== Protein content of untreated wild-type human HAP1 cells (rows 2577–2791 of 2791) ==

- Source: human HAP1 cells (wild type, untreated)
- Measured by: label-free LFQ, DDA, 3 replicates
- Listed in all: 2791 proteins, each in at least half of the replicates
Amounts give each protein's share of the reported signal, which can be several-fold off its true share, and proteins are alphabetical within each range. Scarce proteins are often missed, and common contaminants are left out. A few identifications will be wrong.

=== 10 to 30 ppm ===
gene	protein
ALKBH5	RNA demethylase ALKBH5
BCKDHA	2-oxoisovalerate dehydrogenase subunit alpha, mitochondrial
BDH1	D-beta-hydroxybutyrate dehydrogenase, mitochondrial
GPCPD1	Glycerophosphocholine phosphodiesterase GPCPD1
MED29	Mediator of RNA polymerase II transcription subunit 29
NENF	Neudesin
OCRL	Inositol polyphosphate 5-phosphatase OCRL
PLBD2	Putative phospholipase B-like 2
PYM1	Partner of Y14 and mago
STEEP1	STING ER exit protein
STX12	Syntaxin-12
TERF2IP	Telomeric repeat-binding factor 2-interacting protein 1
TM9SF4	Transmembrane 9 superfamily member 4
USP24	Ubiquitin carboxyl-terminal hydrolase 24
WDR33	pre-mRNA 3' end processing protein WDR33

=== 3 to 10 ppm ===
symbol	protein
ABRAXAS2	BRISC complex subunit Abraxas 2
ACTR10	Actin-related protein 10
AIDA	Axin interactor, dorsalization-associated protein
AKAP8	A-kinase anchor protein 8
AKT1	RAC-alpha serine/threonine-protein kinase
ANK3	Ankyrin-3
APAF1	Apoptotic protease-activating factor 1
ARAF	Serine/threonine-protein kinase A-Raf
ARFGAP1	ADP-ribosylation factor GTPase-activating protein 1
ARHGAP35	Rho GTPase-activating protein 35
ARHGAP5	Rho GTPase-activating protein 5
ARID3B	AT-rich interactive domain-containing protein 3B
ARL2BP	ADP-ribosylation factor-like protein 2-binding protein
ASMTL	Probable bifunctional dTTP/UTP pyrophosphatase/methyltransferase protein
ATG4B	Cysteine protease ATG4B
ATL2	Atlastin-2
ATXN2	Ataxin-2
BABAM1	BRISC and BRCA1-A complex member 1
BAG3	BAG family molecular chaperone regulator 3
BIN1	Myc box-dependent-interacting protein 1
BIRC6	Dual E2 ubiquitin-conjugating enzyme/E3 ubiquitin-protein ligase BIRC6
C3orf38	Uncharacterized protein C3orf38
CAAP1	Caspase activity and apoptosis inhibitor 1
CCDC22	Coiled-coil domain-containing protein 22
CCNK	Cyclin-K
CDKN2AIPNL	CDKN2AIP N-terminal-like protein
CELF2	CUGBP Elav-like family member 2
CENPH	Centromere protein H
CETN3	Centrin-3
CHD3	Chromodomain-helicase-DNA-binding protein 3
CLCN3	H(+)/Cl(-) exchange transporter 3
CNOT10	CCR4-NOT transcription complex subunit 10
CNOT3	CCR4-NOT transcription complex subunit 3
CNOT9	CCR4-NOT transcription complex subunit 9
CRADD	Death domain-containing protein CRADD
CWC22	Pre-mRNA-splicing factor CWC22 homolog
DCAKD	Dephospho-CoA kinase domain-containing protein
DCTN6	Dynactin subunit 6
DDA1	DET1- and DDB1-associated protein 1
DICER1	Endoribonuclease Dicer
DNAAF10	Dynein axonemal assembly factor 10
DNAJC10	DnaJ homolog subfamily C member 10
DNAJC19	Mitochondrial import inner membrane translocase subunit TIM14
DNAJC21	DnaJ homolog subfamily C member 21
DNM2	Dynamin-2
DPP9	Dipeptidyl peptidase 9
DTL	Denticleless protein homolog
ECT2	Protein ECT2
EIF2D	Eukaryotic translation initiation factor 2D
EPS15	Epidermal growth factor receptor substrate 15
ERC1	ELKS/Rab6-interacting/CAST family member 1
EXOC4	Exocyst complex component 4
FADS1	Acyl-CoA (8-3)-desaturase
FAM3C	Protein FAM3C
FAM83D	Protein FAM83D
FIS1	Mitochondrial fission 1 protein
FTSJ1	tRNA (cytidine(32)/guanosine(34)-2'-O)-methyltransferase
GADD45GIP1	Large ribosomal subunit protein mL64
GCDH	Glutaryl-CoA dehydrogenase, mitochondrial
GCFC2	Intron Large complex component GCFC2
GEMIN2	Gem-associated protein 2
GNPAT	Dihydroxyacetone phosphate acyltransferase
GPN3	GPN-loop GTPase 3
GSTCD	Glutathione S-transferase C-terminal domain-containing protein
GTF2A2	Transcription initiation factor IIA subunit 2
HAUS6	HAUS augmin-like complex subunit 6
HAUS8	HAUS augmin-like complex subunit 8
HDHD2	Haloacid dehalogenase-like hydrolase domain-containing protein 2
HEATR3	HEAT repeat-containing protein 3
HGH1	Protein HGH1 homolog
HMCES	Abasic site processing protein HMCES
HMGA2	High mobility group protein HMGI-C
HOOK3	Protein Hook homolog 3
HSDL1	Inactive hydroxysteroid dehydrogenase-like protein 1
HSF1	Heat shock factor protein 1
IFI16	Gamma-interferon-inducible protein 16
IFIH1	Interferon-induced helicase C domain-containing protein 1
INTS2	Integrator complex subunit 2
INTS4	Integrator complex subunit 4
IRF2BP2	Interferon regulatory factor 2-binding protein 2
KATNA1	Katanin p60 ATPase-containing subunit A1
LAGE3	EKC/KEOPS complex subunit LAGE3
LIMS1/LIMS3/LIMS2	LIM and senescent cell antigen-like-containing domain protein 1
LONP2	Lon protease homolog 2, peroxisomal
MAX	Protein max
MED1	Mediator of RNA polymerase II transcription subunit 1
MED15	Mediator of RNA polymerase II transcription subunit 15
MKRN2	E3 ubiquitin-protein ligase makorin-2
MMTAG2	Multiple myeloma tumor-associated protein 2
MPHOSPH8	M-phase phosphoprotein 8
MRPL14	Large ribosomal subunit protein uL14m
MRPL16	Large ribosomal subunit protein uL16m
MRPS18B	Small ribosomal subunit protein mS40
MSMO1	Methylsterol monooxygenase 1
MT1X/MT1G	Metallothionein-1X
MTHFS	5-formyltetrahydrofolate cyclo-ligase
NAGK	N-acetyl-D-glucosamine kinase
NAPG	Gamma-soluble NSF attachment protein
NCAPH2	Condensin-2 complex subunit H2
NCSTN	Nicastrin
NDRG2	Protein NDRG2
NDUFB3	NADH dehydrogenase [ubiquinone] 1 beta subcomplex subunit 3
NDUFB8	NADH dehydrogenase [ubiquinone] 1 beta subcomplex subunit 8, mitochondrial
NEDD1	Protein NEDD1
NELFA	Negative elongation factor A
NEMF	Ribosome quality control complex subunit NEMF
NGLY1	Peptide-N(4)-(N-acetyl-beta-glucosaminyl)asparagine amidase
NME4	Nucleoside diphosphate kinase, mitochondrial
NR2C2AP	Nuclear receptor 2C2-associated protein
NR2F6	Nuclear receptor subfamily 2 group F member 6
OCIAD2	OCIA domain-containing protein 2
OTULIN	Ubiquitin thioesterase otulin
P4HA2	Prolyl 4-hydroxylase subunit alpha-2
PALLD	Palladin
PARP14	Protein mono-ADP-ribosyltransferase PARP14
PDCL	Phosducin-like protein
PHF8	Histone lysine demethylase PHF8
PHKB	Phosphorylase b kinase regulatory subunit beta
PIGS	GPI-anchor transamidase component PIGS
PITPNA	Phosphatidylinositol transfer protein alpha isoform
PLOD2	Procollagen-lysine,2-oxoglutarate 5-dioxygenase 2
PNPO	Pyridoxine-5'-phosphate oxidase
POLE2	DNA polymerase epsilon subunit 2
POLR3A	DNA-directed RNA polymerase III subunit RPC1
POLR3F	DNA-directed RNA polymerase III subunit RPC6
PPHLN1	Periphilin-1
PPM1F	Protein phosphatase 1F
PRKAA1	5'-AMP-activated protein kinase catalytic subunit alpha-1
PSMG4	Proteasome assembly chaperone 4
PVR	Poliovirus receptor
PXN	Paxillin
PYURF	Protein preY, mitochondrial
RABGGTB	Geranylgeranyl transferase type-2 subunit beta
RBM19	Probable RNA-binding protein 19
RDH13	Retinol dehydrogenase 13
REEP6	Receptor expression-enhancing protein 6
RELCH	RAB11-binding protein RELCH
REPS1	RalBP1-associated Eps domain-containing protein 1
RING1	E3 ubiquitin-protein ligase RING1
RNF20	E3 ubiquitin-protein ligase BRE1A
RRAGA/RRAGB	Ras-related GTP-binding protein A
RRAGC/RRAGD	Ras-related GTP-binding protein C
RRAS2	Ras-related protein R-Ras2
RRP8	Ribosomal RNA-processing protein 8
RSL24D1	Probable ribosome biogenesis protein RLP24
RTF2	Replication termination factor 2
SAMD4B	Protein Smaug homolog 2
SBNO1	Protein strawberry notch homolog 1
SCARB1	Scavenger receptor class B member 1
SCPEP1	Retinoid-inducible serine carboxypeptidase
SELENOO	Protein adenylyltransferase SelO, mitochondrial
SHOC2	Leucine-rich repeat protein SHOC-2
SKA3	Spindle and kinetochore-associated protein 3
SMC1B	Structural maintenance of chromosomes protein 1B
SNCA	Alpha-synuclein
SORT1	Sortilin
SRR	Serine racemase
STAMBP	STAM-binding protein
STAU2	Double-stranded RNA-binding protein Staufen homolog 2
STK11IP	Serine/threonine-protein kinase 11-interacting protein
SUFU	Suppressor of fused homolog
SUMF2	Inactive C-alpha-formylglycine-generating enzyme 2
SUPV3L1	ATP-dependent RNA helicase SUPV3L1, mitochondrial
SYNJ2BP	Synaptojanin-2-binding protein
TASOR	Protein TASOR
TATDN1	Deoxyribonuclease TATDN1
TFDP1	Transcription factor Dp-1
TIPIN	TIMELESS-interacting protein
TJP2	Tight junction protein 2
TOMM5	Mitochondrial import receptor subunit TOM5 homolog
TP53RK	EKC/KEOPS complex subunit TP53RK
TRABD	TraB domain-containing protein
TRAPPC5	Trafficking protein particle complex subunit 5
TRIM26	Tripartite motif-containing protein 26
TRIM9	E3 ubiquitin-protein ligase TRIM9
TRMT5	tRNA (guanine(37)-N(1))-methyltransferase
TSPYL1	Testis-specific Y-encoded-like protein 1
TUBGCP2	Gamma-tubulin complex component 2
UAP1L1	UDP-N-acetylhexosamine pyrophosphorylase-like protein 1
UPF2	Regulator of nonsense transcripts 2
UPF3B	Regulator of nonsense transcripts 3B
USP19	Ubiquitin carboxyl-terminal hydrolase 19
VAV2	Guanine nucleotide exchange factor VAV2
VIRMA	Protein virilizer homolog
WAC	WW domain-containing adapter protein with coiled-coil
WARS2	Tryptophan--tRNA ligase, mitochondrial
WDR11	WD repeat-containing protein 11
WDR46	WD repeat-containing protein 46
YARS2	Tyrosine--tRNA ligase, mitochondrial
ZBED1	E3 SUMO-protein ligase ZBED1
ZC3H13	Zinc finger CCCH domain-containing protein 13
ZFAND6	AN1-type zinc finger protein 6
ZMAT2	Zinc finger matrin-type protein 2
ZNF24	Zinc finger protein 24
ZNF618	Zinc finger protein 618

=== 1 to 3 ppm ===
gene	name
ATL1	Atlastin-1
BRD2	Bromodomain-containing protein 2
FBXO44	F-box only protein 44
ISG15	Ubiquitin-like protein ISG15

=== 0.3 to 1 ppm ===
gene_name	name
GBP1	Guanylate-binding protein 1